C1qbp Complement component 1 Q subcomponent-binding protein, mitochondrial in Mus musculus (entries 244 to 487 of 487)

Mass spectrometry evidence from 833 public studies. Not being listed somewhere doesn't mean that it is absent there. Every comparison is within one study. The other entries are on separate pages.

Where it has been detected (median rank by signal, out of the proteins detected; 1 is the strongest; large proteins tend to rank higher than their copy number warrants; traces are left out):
germinal vesicle oocytes [rank 1100 of 3800 (2 studies, 980 to 1200)]
heart endothelial cells [rank 500 of 820 (1 study)]
cecal submucosal edema [rank 800 of 2100 (1 study)]
3T3-L1 adipocytes [rank 960 of 3000 (1 study)]
intestinal villus [rank 570 of 1000 (1 study)]
B16 cells [rank 1300 of 5600 (1 study)]
lung tumor-derived cells [rank 760 of 1800 (1 study)]
trachea [rank 640 of 1300 (1 study)]
spinal cord stem cell cultures [rank 1300 of 4900 (1 study)]
quadriceps muscle [rank 1000 of 3100 (3 studies, 450 to 1500)]
skeletal muscle endothelial cells [rank 520 of 810 (1 study)]
tail tendon [rank 890 of 2300 (1 study)]
lymph node T cells [rank 1500 of 7000 (1 study)]
hippocampal slice culture [rank 780 of 1800 (1 study)]
dorsal root ganglion macrophages [rank 800 of 1900 (1 study)]
GT1-7 cells [rank 1100 of 3700 (1 study)]
cardiac endothelial cells [rank 870 of 2100 (1 study)]
paw skin [rank 1600 of 6900 (2 studies, 1100 to 2000)]
forepaw [rank 1100 of 3500 (1 study)]
peritoneal mast cells [rank 1300 of 4700 (1 study)]
medial prefrontal cortex [rank 960 of 2400 (1 study)]
reticulocytes [rank 860 of 1900 (1 study)]
neural progenitor cells [rank 1300 of 4600 (2 studies, 1300 to 1400)]
small mesenteric artery [rank 650 of 1100 (1 study)]
pancreatic beta cells [rank 1000 of 2700 (2 studies, 170 to 1900)]
nucleus accumbens [rank 880 of 1900 (3 studies, 550 to 1100)]
bone marrow-derived macrophages (Mus musculus with Mycobacterium avium) [rank 950 of 2100 (1 study)]
naive CD4+ T cells [rank 1300 of 3800 (3 studies, 1100 to 1800)]
sciatic nerve [rank 1600 of 6400 (5 studies, 620 to 3100)]
aortic root [rank 1000 of 2400 (1 study)]
Hoxb8-FL cells [rank 1100 of 2600 (1 study)]
small intestine epithelium [rank 1400 of 4200 (2 studies, 1300 to 1400)]
glomeruli [rank 2100 of 9700 (1 study)]
mammary tumor cells [rank 1100 of 2800 (2 studies, 920 to 1300)]
MPC3 cells [rank 1100 of 2500 (1 study)]
thoracic aorta [rank 1900 of 7900 (1 study)]
gastric epithelial cells [rank 1400 of 4400 (1 study)]
aorta [rank 1400 of 4000 (4 studies, 810 to 2200)]
preosteoclasts [rank 1600 of 5600 (1 study)]
blood basophils [rank 1300 of 3700 (1 study)]
retina [rank 1500 of 4400 (13 studies, middle half 920 to 2100)]
neocortex [rank 1700 of 5100 (1 study)]
skin [rank 1200 of 2700 (3 studies, 770 to 1400)]
lung neutrophils [rank 1500 of 4200 (1 study)]
osteoclasts [rank 1400 of 3400 (1 study)]
pulmonary artery smooth muscle cells [rank 1100 of 2200 (1 study)]
synovial fluid cells [rank 1300 of 3100 (1 study)]
colonic mucus [rank 940 of 1500 (1 study)]
lens [rank 1300 of 3100 (2 studies, 810 to 1900)]
cochlea [rank 940 of 1500 (1 study)]
adipose tissue [rank 2000 of 6500 (1 study)]
4-cell embryo [rank 1500 of 3600 (2 studies, 360 to 2700)]
ventral tegmental area [rank 1500 of 3200 (1 study)]
embryo head [rank 2200 of 7400 (1 study)]
colon absorptive progenitor cells [rank 1100 of 1600 (1 study)]
hippocampal graft (Homo sapiens with Mus musculus) [rank 2300 of 7600 (1 study)]
bone marrow neutrophils [rank 1700 of 4000 (3 studies, 1100 to 1700)]
late 2-cell embryo [rank 1900 of 5200 (2 studies, 990 to 2800)]
ileum [rank 1100 of 1600 (3 studies, 710 to 1300)]
glomerulus [rank 1900 of 5100 (4 studies, 870 to 2400)]
left atrium [rank 1900 of 5300 (2 studies, 1700 to 2200)]
TtT/GF cells [rank 1200 of 2000 (1 study)]
muscle-tendon junction [rank 1600 of 3400 (1 study)]
mIMCD-3 cells [rank 2000 of 5100 (2 studies, 1300 to 2700)]
spinal cord neural stem cells [rank 2100 of 5400 (1 study)]
late 1-cell embryo [rank 2100 of 5200 (2 studies, 980 to 3200)]
submandibular gland [rank 1800 of 3900 (1 study)]
8-cell embryo [rank 1800 of 3900 (2 studies, 390 to 3300)]
right atrium [rank 2300 of 5500 (2 studies, 1900 to 2700)]
sublingual gland [rank 2000 of 3900 (1 study)]
visceral adipose tissue [rank 3000 of 8700 (1 study)]
neural retina [rank 2600 of 6200 (2 studies, 2400 to 2700)]
lens fiber cells [rank 1600 of 2400 (1 study)]
bone marrow monocytes [rank 2200 of 4100 (1 study)]
induced regulatory T cells [rank 2100 of 3800 (1 study)]
cortical thymic epithelial cells [rank 1900 of 2900 (1 study)]
colon (Mus musculus with Citrobacter rodentium) [rank 2400 of 4700 (1 study)]
pancreatic ductal adenocarcinoma xenograft (Homo sapiens with Mus musculus) [rank 1900 of 2800 (1 study)]
bone marrow inflammatory monocytes [rank 3200 of 6700 (1 study)]
lung tumor [rank 2700 of 5000 (2 studies, 2200 to 3300)]
subcutaneous adipose tissue [rank 3600 of 8700 (1 study)]
MEF cells [rank 2900 of 5100 (1 study)]
blood myeloid cells [rank 3300 of 6000 (1 study)]
liver sinusoidal endothelial cells [rank 4300 of 6500 (1 study)]
N9 microglia [rank 4300 of 6300 (1 study)]

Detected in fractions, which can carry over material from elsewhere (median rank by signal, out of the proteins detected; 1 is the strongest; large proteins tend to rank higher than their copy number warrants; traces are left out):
cortical neuron soma, soma [rank 100 of 5800 (1 study)]
RAW264.7 cells, extracellular vesicles [rank 55 of 930 (1 study)]
kidney, nuclear extract [rank 170 of 7200 (1 study)]
C2C12 cells, cytoplasm [rank 170 of 6900 (1 study)]
brain and spinal cord, myelin [rank 140 of 4400 (1 study)]
small intestinal epithelial cells, membranes [rank 190 of 6400 (1 study)]
brain, peptide fraction (molecular weight cut-off filtrate) [rank 60 of 630 (1 study)]
C2C12 cells, nucleus [rank 220 of 5800 (1 study)]
cortical neurons, axons [rank 99 of 1100 (1 study)]
brain, mitochondrial-derived vesicles [rank 56 of 330 (1 study)]
hepatic stellate cells, membranes [rank 200 of 3900 (1 study)]
cortical neuron neurites, neurites [rank 220 of 4500 (1 study)]
mesothelial cells, membranes [rank 300 of 6000 (1 study)]
cerebellar neurons, axons [rank 130 of 1100 (1 study)]
brain, mitochondria [rank 220 of 2400 (3 studies, 210 to 270)]
striatum, synaptosomes [rank 400 of 7800 (1 study)]
frontal cortex, synaptosomes [rank 260 of 3000 (1 study)]
brown adipocytes, mitochondria [rank 280 of 3200 (1 study)]
bone marrow, membranes [rank 450 of 8500 (1 study)]
kidney, mitochondria [rank 200 of 1600 (1 study)]
skeletal muscle, mitochondria [rank 160 of 1000 (1 study)]
liver, mitochondria [rank 240 of 2100 (6 studies, 190 to 810)]
GT1-7 cells, light organelle pellet [rank 330 of 3500 (1 study)]
liver, nuclear extract [rank 450 of 6500 (1 study)]
embryonic stem cells, nucleus [rank 420 of 5400 (2 studies, 340 to 490)]
hippocampus, synaptosomes [rank 370 of 3900 (6 studies, 290 to 670)]
pancreas, soluble fraction [rank 400 of 4000 (1 study)]
cerebral cortex, synaptosomes [rank 520 of 6400 (2 studies, 400 to 640)]
hippocampus, P2 membrane fraction [rank 350 of 2900 (1 study)]
heart, mitochondria [rank 230 of 1200 (10 studies, middle half 170 to 280)]
GT1-7 cells, mitochondria [rank 420 of 3400 (1 study)]
brain microvessels, microvascular fragments [rank 690 of 9100 (1 study)]
retina photoreceptor segments, photoreceptor segments [rank 410 of 3000 (1 study)]
cerebellum, synaptic membranes [rank 410 of 3000 (1 study)]
brown adipose tissue, mitochondria [rank 250 of 1100 (4 studies, 160 to 670)]
cerebral cortex, synaptoneurosomes [rank 560 of 5500 (2 studies, 270 to 850)]
liver, cytoplasm [rank 620 of 6600 (1 study)]
embryonic fibroblasts, membranes [rank 470 of 3700 (1 study)]
prefrontal cortex, synaptic membranes [rank 430 of 3100 (1 study)]
gonadal white adipocytes, culture medium [rank 680 of 6900 (1 study)]
brain, membranes [rank 500 of 3400 (3 studies, 230 to 1000)]
splenic dendritic cells, intracellular compartment [rank 340 of 1500 (1 study)]
skeletal muscle, soluble fraction [rank 510 of 3100 (1 study)]
hippocampus, synaptic membranes [rank 500 of 2900 (1 study)]
brain, synaptic vesicles [rank 530 of 3100 (1 study)]
inferior colliculus, synaptosome-enriched P2 fraction [rank 650 of 4700 (1 study)]
lung, nuclear extract [rank 860 of 7400 (1 study)]
liver, extracellular matrix [rank 530 of 2800 (1 study)]
brain, synaptoneurosomes [rank 660 of 4300 (1 study)]
embryonic stem cells, cytosol [rank 580 of 3300 (1 study)]
induced regulatory T cells, cell surface [rank 520 of 2400 (1 study)]
heart, membranes [rank 670 of 3800 (2 studies, 600 to 740)]
iKras PDAC cells, OOPS organic phase [rank 570 of 2600 (1 study)]
kidney, extracted fraction [rank 550 of 2300 (1 study)]
brain, nucleus [rank 660 of 3100 (1 study)]
liver, membranes [rank 760 of 3500 (1 study)]
embryonic stem cells, mitotic chromosomes [rank 730 of 3100 (1 study)]
primary hepatocytes, insoluble fraction [rank 620 of 2200 (1 study)]
brain endothelial cells, culture medium [rank 600 of 2000 (1 study)]
liver, nucleus [rank 760 of 2800 (1 study)]
gastrocnemius muscle, soluble fraction [rank 960 of 4300 (1 study)]
intestinal organoids, mitochondria [rank 760 of 2700 (1 study)]
spinal cord, insoluble fraction [rank 910 of 3800 (1 study)]
cerebral cortex, cytosol [rank 1300 of 8200 (1 study)]
9091 pancreatic cancer cells, culture medium [rank 800 of 2700 (1 study)]
RAW264.7 cells, phagosomes [rank 810 of 2800 (1 study)]
synaptosomes [rank 850 of 3000 (1 study)]
embryonic stem cells, nuclear extract [rank 1000 of 3800 (1 study)]
primary myoblasts, cytoplasm [rank 1000 of 3800 (1 study)]
hippocampus, cytosol [rank 1600 of 7800 (1 study)]
pluripotent stem cells, chromatin [rank 1400 of 5600 (1 study)]
bone marrow, cytoplasm [rank 2300 of 8000 (1 study)]

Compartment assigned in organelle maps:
mitochondrion [cortical neurons, liver, E14TG2a cells, RAW264.7 cells]

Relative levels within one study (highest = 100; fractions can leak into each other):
left ventricle 100, right ventricle 21, left atrium 5, right atrium 3
kidney 100, spleen 22, thymus 19, lung 13
blastocyst 100, morula 58, MII oocytes 47, 4-cell embryo 45, down to 8-cell embryo 29
BV-2 cells 100, cultured microglia 34, microglia 13
heart 100, kidney 60, liver 58, skeletal muscle 35, down to lung 7
dorsal spinal cord 100, dorsal root ganglion 30, paw skin 22, sciatic nerve 12
fractions of 4T1 cells: motile vesicles 100, blebbisomes 36, 2800 g pellet 28, large extracellular vesicles 3, down to small extracellular vesicles 1

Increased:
LPS + IL-4 stimulation vs naive — primary B cells from mouse lymph nodes, activated in culture — 2.6x (n=3)
activated vs naive — primary B cells from mouse lymph nodes — 4.7x (n=3)
LPS and IL-4 (24 h) vs naive — CD19+ B cells sorted from lymph nodes of adult C57BL/6 mice — 2.7x (n=3)
TLR9 ligand added vs none, in Rock1 knockout B cells stimulated with anti-IgM and anti-CD40 — splenic CD23+ B cells from mice, purified and stimulated in vitro — 1.3x (n=4)
anti-CD40 (40 h) vs naive — B cells purified from lymph nodes of adult C57BL/6 mice — 2.2x (n=3)
anti-CD40 + IL-4 (40 h) vs naive — B cells purified from lymph nodes of adult C57BL/6 mice — 1.6x (n=3)
anti-IgM (40 h) vs naive — B cells purified from lymph nodes of adult C57BL/6 mice — 2.6x (n=3)
anti-IgM + anti-CD40 (40 h) vs naive — B cells purified from lymph nodes of adult C57BL/6 mice — 3x (n=3)
anti-IgM + anti-CD40 + IL-4 (40 h) vs naive — B cells purified from lymph nodes of adult C57BL/6 mice — 2.1x (n=3)
voluntary wheel running vs sedentary, male mice at ZT4 — biceps femoris muscle of young mice — 1.5x (n=3)
blastocyst vs full-grown oocyte — blastocysts from C57BL/6J female x PWK/PhJ male mice, cultured in vitro from 8-cell embryos vs full-grown oocytes of C57BL/6J female mice — 2.3x (n=2)
4 weeks vs 1 week of age — brain of C57BL/6J mice — 1.6x (n=9)
12 weeks high-fat diet vs chow diet, in wild type — brown adipose tissue of mice — 1.6x (n=4)
insulin (10 nM, 6 h) vs untreated — conditioned serum-free medium of differentiated C2C12 myotubes — 2x (n=5)
CD3/CD28 activation for 24 h vs non-stimulated, empty vector — primary CD4+ T cells from mice transduced with an empty vector — 1.6x (n=4)
CD3/CD28 activation for 48 h vs non-stimulated, empty vector — primary CD4+ T cells from mice transduced with an empty vector — 1.6x (n=4)
CYLD-deficient vs wild-type, day 3 of reprogramming — mouse embryonic fibroblasts and early iPSC colonies during reprogramming with Yamanaka factors — 2x (n=3)
CYLD-deficient vs wild-type, day 4 of reprogramming — mouse embryonic fibroblasts and early iPSC colonies during reprogramming with Yamanaka factors — 1.6x (n=3)
120 h vs 0 h — mouse embryonic stem cell-derived gastruloids — 2.3x (n=3)
Ssbp1 knockout vs control — ultrapure mitochondria isolated from hearts of 17-week-old mice — 2.1x (n=5)
Polrmt knockout vs control — Percoll-purified mitochondria from hearts of mice — 1.6x (n=9)
Tfam knockout vs control — Percoll-purified mitochondria from hearts of mice — 1.6x (n=2)
Mterf4 knockout vs control — Percoll-purified mitochondria from hearts of mice — 1.8x (n=4)
Lrpprc knockout vs control — Percoll-purified mitochondria from hearts of mice — 1.7x (n=3)
Twnk knockout vs control — Percoll-purified mitochondria from hearts of mice — 1.7x (n=3)
wild-type Citrobacter rodentium infection vs uninfected — intestinal epithelial cells isolated from the colon of mice — 1.3x (n=2)
Mycobacterium tuberculosis infection (MOI 5, 24 h) vs uninfected — J774.2 mouse macrophage cells — 1.7x (n=3)
4 weeks vs 1 week of age — kidney of C57BL/6J mice — 1.7x (n=10)
IMT vs vehicle, both on a high-fat diet — liver tissue of adult male C57BL/6N mice on a high-fat diet — 2.2x (n=3)
liver-specific Lonp1 knockout vs wild type — liver of mice — 2.9x (n=3)
osmotic stress (sucrose 450 mosm/L, 24 h) vs control medium, both mock transfected — mouse embryonic fibroblast (MEF) cells — 2.6x (n=5)
Ube2h conditional knockout (Vav1-Cre) vs wild type — sorted blood reticulocytes of mice — 1.3x (n=3)
old (20 months) vs young (3 months) — right ventricle of male C57BL/6J mice — 2x (n=5)
cold (5 °C) vs thermoneutral (30 °C), 3 weeks — subcutaneous white adipose tissue of male C57BL/6J mice — 2.1x (n=5)
NHWD870 (4 mg/kg, 3 weeks) vs untreated — testis of six-week-old male C57 mice — 1.3x (n=3)

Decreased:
trametinib plus nintedanib (3 days) vs untreated — secreted proteins in concentrated culture supernatant of mouse 9091 pancreatic cancer cells — 2x (n=3)
Myc knockout vs control — splenic follicular B cells from mice, sorted and activated in culture with anti-IgM and IL-4 for 24 h — 1.6x (n=3)
adenine-induced chronic kidney disease vs control diet, both vehicle-treated — tibial bone marrow of adult male C57BL/6JCrl mice — 1.8x (n=5)
Compound 27 Elovl1 inhibitor (7 days) vs vehicle — membrane fraction of bone marrow cells from INR leukemic mice co-cultured with bone marrow endothelial cells — 1.9x (n=3)
DSS colitis day 10 vs healthy — decellularized extracellular matrix of colon from mice — 3.3x (n=5)
DSS colitis day 80 vs healthy — decellularized extracellular matrix of colon from mice — 3.2x (n=5)
Beng50 vs untreated, wild-type cells — cultured mouse cells with wild-type ZNG1 — 1.9x (n=4)
Usp30 knockout vs wild type, IL-2 maintained — in vitro activated cytotoxic T lymphocytes from mouse, maintained in IL-2 — 3.1x (n=4)
Usp30 knockout vs wild type, both restimulated with anti-CD3 for 4.5 h — in vitro activated cytotoxic T lymphocytes from mouse, maintained in IL-2 — 3.7x (n=4)
Usp30 knockout vs wild type, both restimulated with anti-CD3 for 4.5 h plus cycloheximide — in vitro activated cytotoxic T lymphocytes from mouse, maintained in IL-2 — 3.1x (n=4)
heterozygous Chchd10 mutant knock-in vs wild type — heart tissue of mice — 1.4x (n=4)
hypoxia (10% O2) 24 h vs normoxia — mouse HL-1 cardiomyocyte cells — 1.9x (n=3)
hypoxia (10% O2) 48 h vs normoxia — mouse HL-1 cardiomyocyte cells — 1.9x (n=3)
unilateral ureteral obstruction vs sham operation — kidney of adult mice — 2.1x (n=5)
postnatal day 1 vs embryonic day 15.5, wild type — whole lenses of postnatal day 1 C57BL/6J mice vs whole lenses of embryonic day 15.5 C57BL/6J mice — 1.5x (n=3)
postnatal day 30 vs postnatal day 1, wild type — whole lenses of postnatal day 30 C57BL/6J mice vs whole lenses of postnatal day 1 C57BL/6J mice — 1.6x (n=3)
Fbxl4 knockout vs wild type — liver of 1-year-old mice — 1.8x (n=3)
32 °C vs 37 °C, both in 350 mOsm/l medium — quiescent primary lung fibroblasts from mice, grown to confluence in culture — 1.4x (n=2)
4F mini-oocytes (day 21) vs in vivo fully grown oocytes — oocyte-like cells (mini-oocytes) induced in culture from mouse embryonic stem cells vs fully grown oocytes collected from ovaries of mice — 3.1x (n=3)
8F mini-oocytes (day 21) vs in vivo fully grown oocytes — oocyte-like cells (mini-oocytes) induced in culture from mouse embryonic stem cells vs fully grown oocytes collected from ovaries of mice — 2.5x (n=3)
E17 vs E15.5 — polysome fraction from neocortex of CD-1 mice — 1.6x (n=3)
cycloheximide vs control — mouse NIH/3T3 fibroblasts — 1.5x (n=4)
day 3 vs day 1 after plating, wild-type Erk1 — NIH3T3 mouse fibroblast stable clones expressing human Erk1 — 1.7x (n=3)
rod-specific Vhl knockout vs control — outer nuclear layer of retinas from 2.5-month-old mice — 1.6x (n=6)
high-fat diet vs control diet — visceral white adipose tissue of adult male C57BL/6 mice — 1.8x (n=6)

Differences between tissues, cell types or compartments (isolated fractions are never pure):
MoVes vs small EVs — extracellular vesicles from mouse 4T1 breast cancer cells — 310x higher (n=3)
MoVes vs large EVs — extracellular vesicles from mouse 4T1 breast cancer cells — 25x higher (n=3)
MDVs vs parental mitochondria, PINK1 knockout — Mus musculus brain — 3.1x higher (n=3)
dorsal spinal cord vs dorsal root ganglia — Mus musculus — 3.2x higher (n=6)
heart vs skeletal muscle — Mus musculus — 1.5x lower (n=4)
crypt region (Paneth cell-enriched) vs smooth muscle — laser-capture microdissected regions of mouse small intestine — 1.7x lower (n=3)
kidney vs liver, ZT4 — Mus musculus nuclear extract — 2.5x higher (n=3)
kidney vs liver, ZT7 — Mus musculus nuclear extract — 2.5x higher (n=3)
left atrium vs left ventricle — heart tissue of mice — 18x lower (n=3)
lung vs kidney — Mus musculus — 8.3x lower (n=3)
preCFU-E vs preMegE, both wild type — Mus musculus — 1.9x higher (n=3)
outer nuclear layer vs photoreceptor segments, in control mice — Mus musculus — 4.1x lower (n=6)
right atrium vs right ventricle — heart tissue of mice — 7.1x lower (n=3)
TIS vs parental cell lysate — Mus musculus T-cell blasts — 870x lower (n=3)
exosomes vs parental cell lysate — Mus musculus T-cell blasts — 21x lower (n=3)
tendon vs central muscle — soleus muscle of mice, dissected into parts — quantified only in central muscle (n=4)
tendon vs muscle-tendon junction — soleus muscle of mice, dissected into parts — quantified only in MTJ (n=4)

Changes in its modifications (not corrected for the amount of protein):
S201 phosphorylation (O35658): insulin (100 nM, 10 min) vs no insulin, in antimycin A-treated cells — mouse 3T3-L1 adipocytes differentiated in culture — 1.9x lower (n=4)
S201 phosphorylation (O35658): dexamethasone vs untreated, both insulin-stimulated — mouse 3T3-L1 adipocytes differentiated in culture — 12x higher (n=4)